## TG 14:1_16:1_16:1

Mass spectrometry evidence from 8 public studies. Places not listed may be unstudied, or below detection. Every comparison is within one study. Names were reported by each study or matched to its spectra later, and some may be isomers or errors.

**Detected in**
- CMT27 cells (Canis lupus familiaris) | 1 study
- OSA8 cells (Canis lupus familiaris) | 1 study
- skeletal muscle (Danio rerio) | 1 study
- head (Drosophila melanogaster) | 1 study
- bone (Homo sapiens) | 1 study
- HCT116 spheroids (Homo sapiens) | 1 study
- HT-29 spheroids (Homo sapiens) | 1 study
- ear skin (Mus musculus) | 1 study
- liver (Mus musculus) | 1 study

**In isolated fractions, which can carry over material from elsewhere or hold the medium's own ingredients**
- skeletal muscle, mitochondria (Mus musculus) | 1 study